Usp48 (Ubiquitin carboxyl-terminal hydrolase 48), Mus musculus [Q3V0C5]

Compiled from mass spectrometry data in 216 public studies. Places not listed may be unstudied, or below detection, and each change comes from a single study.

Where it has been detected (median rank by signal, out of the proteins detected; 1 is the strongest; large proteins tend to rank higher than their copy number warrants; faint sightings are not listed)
* osteoclasts [no. 350 of 3400 (1 study)]
* Hoxb8 progenitor cells [no. 540 of 4800 (1 study)]
* pluripotent stem cells [no. 760 of 7000 (1 study)]
* Hoxb8-derived neutrophils [no. 660 of 3900 (1 study)]
* calvarial osteoblasts [no. 780 of 4800 (1 study)]
* J774A.1 cells (Mus musculus with Mycobacterium smegmatis) [no. 230 of 390 (1 study)]
* blastocyst [no. 770 of 4300 (4 studies, 630 to 2400)]
* J774A.1 cells [no. 240 of 380 (1 study)]
* gastruloids [no. 910 of 5000 (1 study)]
* preMegE bone marrow progenitors [no. 1000 of 4200 (1 study)]
* lineage-negative bone marrow cells [no. 1100 of 4000 (1 study)]
* ovary [no. 1400 of 6900 (2 studies, 100 to 2800)]
* MIN6 cells [no. 1600 of 8300 (1 study)]
* N9 microglia [no. 1500 of 6300 (1 study)]
* preCFU-E bone marrow progenitors [no. 1200 of 4400 (1 study)]
* NSC-34 cells [no. 1500 of 6300 (1 study)]
* embryonic stem cells [no. 1400 of 5000 (25 studies, middle half 940 to 1500)]
* retinal progenitor cells [no. 1300 of 4700 (1 study)]
* spermatocytes [no. 1600 of 7000 (1 study)]
* blood progenitor cells [no. 1800 of 8300 (1 study)]
* spermatogonia [no. 1500 of 5900 (2 studies, 1000 to 2100)]
* retina [no. 1700 of 7300 (3 studies, 750 to 2800)]
* Th17 cells [no. 1600 of 6000 (1 study)]
* Ba/F3 cells [no. 1600 of 5700 (1 study)]
* KP-1 cells [no. 1300 of 3600 (1 study)]
* morula [no. 1300 of 3300 (3 studies, 1000 to 1700)]
* embryo head [no. 2000 of 7400 (1 study)]
* mini-oocytes [no. 1800 of 6000 (1 study)]
* ML-1 cells [no. 2000 of 7000 (1 study)]
* B cells [no. 2000 of 6800 (2 studies, 1200 to 2700)]
* oocytes [no. 1500 of 3900 (3 studies, 1200 to 2500)]
* CGR8 cells [no. 1900 of 6000 (1 study)]
* neural stem cells [no. 1600 of 4000 (3 studies, 760 to 4800)]
* lymph node T cells [no. 2100 of 7000 (1 study)]
* KPK cells [no. 1600 of 3700 (1 study)]
* embryo [no. 1900 of 5400 (2 studies, 1700 to 2200)]
* bone marrow monocytes [no. 1700 of 4100 (1 study)]
* embryonic cerebral cortex [no. 2100 of 6200 (2 studies, 430 to 3700)]
* cortical neurons (Mus musculus with West Nile virus) [no. 1900 of 4800 (1 study)]
* left atrium [no. 2000 of 5500 (1 study)]
* somites [no. 2300 of 7500 (1 study)]
* round spermatids [no. 2100 of 6100 (2 studies, 2000 to 2200)]
* immortalized bone marrow-derived macrophages [no. 2100 of 5700 (2 studies, 170 to 4000)]
* anterior presomitic mesoderm [no. 2400 of 7500 (1 study)]
* full-grown oocytes [no. 1800 of 4200 (1 study)]
* head [no. 2100 of 5800 (1 study)]
* B16-F10 cells [no. 2400 of 7400 (1 study)]
* activated splenocytes [no. 2000 of 5000 (1 study)]
* kidney medullary cells [no. 1900 of 4200 (1 study)]
* brain endothelial cells [no. 2200 of 5500 (1 study)]
* right ventricle [no. 2100 of 5100 (1 study)]
* T-cell blasts [no. 1900 of 4100 (1 study)]
* right atrium [no. 2200 of 5500 (1 study)]
* posterior presomitic mesoderm [no. 2600 of 7400 (1 study)]
* pericytes [no. 2200 of 5000 (1 study)]
* neocortex [no. 2200 of 5100 (1 study)]
* Th2 cells [no. 2600 of 7200 (2 studies, 2500 to 2800)]
* cortical astrocytes [no. 2500 of 6500 (1 study)]
* natural killer cells [no. 2200 of 4600 (1 study)]
* E0771 cells [no. 2500 of 6000 (1 study)]
* CD4+ T cells [no. 2900 of 7100 (6 studies, 1500 to 4100)]
* lung tumor [no. 2300 of 4400 (1 study)]
* naive CD4+ T cells [no. 2200 of 4200 (2 studies, 1900 to 2500)]
* forebrain excitatory neurons [no. 2400 of 4700 (1 study)]
* preosteoclasts [no. 2600 of 5600 (1 study)]
* inhibitory forebrain neurons [no. 2100 of 3800 (1 study)]
* LLC cells [no. 2600 of 5500 (1 study)]
* BV-2 cells [no. 2800 of 6200 (3 studies, 2700 to 3900)]
* glomeruli [no. 3500 of 9700 (1 study)]
* cortical neurons [no. 2700 of 5500 (5 studies, 900 to 3600)]
* activated B cells [no. 3200 of 7800 (2 studies, 2600 to 3800)]
* dorsal root ganglion [no. 3500 of 8800 (2 studies, 2100 to 4800)]
* fetal liver HSPCs [no. 2200 of 3300 (1 study)]
* T cells [no. 3100 of 6800 (2 studies, 2700 to 3500)]
* testis [no. 3200 of 6600 (6 studies, 1100 to 3800)]
* microglia [no. 3300 of 7200 (4 studies, 880 to 4000)]
* MutuDC cells [no. 3200 of 6400 (1 study)]
* MII oocytes [no. 2900 of 5200 (2 studies, 2200 to 3500)]
* cytotoxic T cells [no. 3200 of 6700 (4 studies, 2500 to 3500)]
* NIH-3T3 cells [no. 3200 of 6800 (3 studies, 2900 to 4600)]
* embryonic fibroblasts [no. 3200 of 6600 (14 studies, middle half 2400 to 4100)]
* primary myoblasts [no. 3100 of 6000 (1 study)]
* activated CD4+ T cells [no. 2700 of 4600 (2 studies, 2500 to 2900)]
* colon epithelial cells [no. 3200 of 6200 (2 studies, 2800 to 3600)]
* thymus [no. 3600 of 7800 (3 studies, 280 to 4400)]
* brown adipose tissue [no. 2900 of 4800 (2 studies, 1100 to 4600)]
* spleen B cells [no. 3200 of 5900 (2 studies, 3000 to 3400)]
* spinal cord stem cell cultures [no. 2900 of 4900 (1 study)]
* MH22a cells [no. 3300 of 6300 (1 study)]
* CD8+ T cells [no. 3500 of 6900 (8 studies, middle half 3100 to 3900)]
* subcutaneous adipose tissue [no. 3900 of 8700 (1 study)]
* visceral adipose tissue [no. 4000 of 8700 (1 study)]
* naive CD8+ T cells [no. 2900 of 4700 (2 studies, 2800 to 3000)]
* tenocytes [no. 3400 of 6200 (1 study)]
* bone marrow-derived macrophages [no. 3600 of 7100 (4 studies, 2500 to 4200)]
* hepatoma cells [no. 4000 of 8600 (1 study)]
* AML cells [no. 3200 of 5600 (1 study)]
* iKras PDAC cells [no. 3200 of 5100 (1 study)]
* mIMCD3 cells [no. 3300 of 5500 (1 study)]
* IMG microglial cells [no. 4000 of 7700 (2 studies, 3800 to 4100)]
* γδT17 cells [no. 3600 of 6100 (1 study)]
* primary neurons [no. 4500 of 9200 (1 study)]
* marginal zone B cells [no. 3300 of 4900 (1 study)]
* splenic marginal zone B cells [no. 3400 of 4900 (1 study)]
* gonadal white adipocytes [no. 4300 of 7600 (1 study)]
* spinal cord neural stem cells [no. 3600 of 5400 (1 study)]
* small intestine [no. 4100 of 6900 (1 study)]
* B16 cells [no. 3700 of 5600 (1 study)]
* MEF cells [no. 3500 of 5100 (1 study)]
* spleen [no. 4100 of 6800 (8 studies, middle half 3400 to 4800)]
* astrocytes [no. 4100 of 6800 (2 studies, 3100 to 5100)]
* fibroblasts [no. 4500 of 7900 (1 study)]
* RAW264.7 cells [no. 4000 of 6200 (1 study)]
* bone marrow inflammatory monocytes [no. 4200 of 6700 (1 study)]
* striatum [no. 4500 of 7700 (2 studies, 4200 to 4800)]
* lung fibroblasts [no. 4300 of 7100 (1 study)]
* pancreatic cancer cells [no. 4400 of 7100 (1 study)]
* Hepa 1-6 cells [no. 4600 of 7800 (1 study)]
* hematopoietic progenitor cells [no. 4200 of 6600 (1 study)]
* podocytes [no. 4600 of 7400 (1 study)]
* spinal cord macrophages [no. 4900 of 8400 (1 study)]
* colon [no. 5100 of 8800 (3 studies, 4900 to 5200)]
* kidney [no. 4700 of 7500 (4 studies, 100 to 5600)]
* muscle stem cells [no. 4500 of 6900 (1 study)]
* brain [no. 5300 of 9400 (3 studies, 2000 to 6500)]
* C2C12 cells [no. 4700 of 7200 (1 study)]
* mast cells [no. 4500 of 6600 (1 study)]
* liver [no. 5200 of 7800 (7 studies, 480 to 6200)]
* forebrain [no. 5200 of 7600 (1 study)]
* thalamus [no. 5800 of 8800 (1 study)]
* kidney glomerulus [no. 6000 of 8800 (1 study)]

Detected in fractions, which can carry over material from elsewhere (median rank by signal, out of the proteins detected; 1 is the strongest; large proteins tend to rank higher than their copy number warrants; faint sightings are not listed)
* embryonic stem cells, nuclear extract [no. 140 of 3200 (2 studies, 92 to 190)]
* embryonic fibroblasts, chromatin gradient fraction 4 [no. 120 of 1900 (1 study)]
* embryonic fibroblasts, chromatin gradient fraction 3 [no. 160 of 990 (1 study)]
* embryonic stem cells, nucleus [no. 360 of 4200 (3 studies, 98 to 990)]
* early differentiated embryonic stem cells, chromatin [no. 410 of 4200 (1 study)]
* synaptosomes [no. 370 of 3000 (1 study)]
* embryonic stem cells, chromatin [no. 420 of 3200 (5 studies, 340 to 720)]
* epiblast stem cells, chromatin [no. 590 of 4000 (1 study)]
* pluripotent stem cells, chromatin [no. 810 of 5600 (1 study)]
* stem cells, chromatin [no. 1200 of 4600 (1 study)]

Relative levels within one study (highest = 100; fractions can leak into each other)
* blastocyst 100, morula 50, 8-cell embryo 31, MII oocytes 23, down to 4-cell embryo 12
* microglia 100, BV-2 cells 56, cultured microglia 12
* fractions of neural stem cells: nucleus 100, whole 17, cytosol 10

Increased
* 8-cell embryo vs 4-cell embryo — mouse oocytes and preimplantation embryos — 2.6-fold (n=3)
* blastocyst vs full-grown oocyte — blastocysts from C57BL/6J female x PWK/PhJ male mice, cultured in vitro from 8-cell embryos vs full-grown oocytes of C57BL/6J female mice — 26-fold (n=2)
* Candida albicans infection (5 days) vs PBS injection — flow-sorted bone marrow neutrophils of adult mice — quantified only in C. albicans infected (n=3)
* 2i + LIF medium vs serum + LIF medium — chromatin purified by SPACE from 46C mouse embryonic stem cells — 1.9-fold (n=2)
* morula vs 8-cell embryo — mouse oocytes and preimplantation embryos — 1.6-fold (n=3)
* valinomycin with oleic acid vs valinomycin alone — mouse NIH-3T3 fibroblasts — quantified only in Valinomycin + oleic acid (n=3)

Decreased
* activated vs naive — primary B cells from mouse lymph nodes — 4.1-fold (n=3)
* anti-CD40 (40 h) vs naive — B cells purified from lymph nodes of adult C57BL/6 mice — 1.7-fold (n=3)
* Clpp knockout plus Lonp1 knockdown vs control — immortalized mouse embryonic fibroblasts — quantified only in control (n=3)
* Lonp1 siRNA knockdown vs non-targeting siRNA, both in Clpp knockout cells — immortalized mouse embryonic fibroblasts — quantified only in CLPP KO (n=3)
* 48 h of epiblast-like cell induction vs untreated — mouse embryonic stem cells (E14TG2a) differentiated towards epiblast-like cells — 1.7-fold (n=4)
* 72 h of epiblast-like cell induction vs untreated — mouse embryonic stem cells (E14TG2a) differentiated towards epiblast-like cells — 2.1-fold (n=4)
* epiblast-like stem cells (72 h) vs 2iL ground state — mouse E14Tg2a embryonic stem cells — 1.6-fold (n=3)
* 2iL to serum/LIF for 3 days vs 2iL — mouse E14Tg2a embryonic stem cells — 1.5-fold (n=3)
* 48 h vs 0 h — mouse embryonic stem cell-derived gastruloids — 1.8-fold (n=3)
* 72 h vs 0 h — mouse embryonic stem cell-derived gastruloids — 2.1-fold (n=3)
* 96 h vs 0 h — mouse embryonic stem cell-derived gastruloids — 2.1-fold (n=3)
* 120 h vs 0 h — mouse embryonic stem cell-derived gastruloids — 2.2-fold (n=3)
* 6-AN/Cys@ZIF-8 (24 h) vs untreated — mouse Hepa1-6 hepatoma cells — 1.6-fold (n=4)
* 450 mOsm/l medium vs 350 mOsm/l control, both at 37 °C — quiescent primary lung fibroblasts from mice, grown to confluence in culture — 1.3-fold (n=2)
* IL-4 vs untreated — cultured primary mouse mast cells — quantified only in untreated (n=4)
* IgE and IL-33 vs untreated — cultured primary mouse mast cells — 1.6-fold (n=4)
* IL-4 and IL-33 vs untreated — cultured primary mouse mast cells — quantified only in untreated (n=4)
* IgE, IL-4 and IL-33 vs untreated — cultured primary mouse mast cells — quantified only in untreated (n=4)

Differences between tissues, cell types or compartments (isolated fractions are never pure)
* nuclear extract vs cytosolic fraction — fractions of E14 mouse embryonic stem cells — 59-fold higher (n=2)
* BFP-positive vs reporter-negative cells — FACS-sorted cells from mouse embryonic stem cell-derived gastruloids — 1.9-fold higher (n=3)
* left atrium vs left ventricle — heart tissue of mice — 2.4-fold lower (n=3)
* lung vs kidney — Mus musculus — 3.8-fold lower (n=3)
* nucleus vs whole cell input — mouse neural stem cells — 5.6-fold higher (n=4)
* nucleus vs cytosol — mouse neural stem cells — 8.9-fold higher (n=4)
* exosomes vs parental cell lysate — Mus musculus T-cell blasts — 2.4-fold higher (n=3)
* exosomes vs parental cell lysate — Mus musculus T-cell blasts — 3-fold higher (n=3)
* CD8+ vs CD4+ T-cell blast lysate — Mus musculus T-cell blasts — 3.4-fold higher (n=3)

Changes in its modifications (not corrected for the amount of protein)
* S904 phosphorylation (Q3V0C5): Ybx1 shRNA knockdown vs non-targeting shRNA — mouse Ba/F3 pro-B cells expressing JAK2 V617F — 2-fold higher (n=4)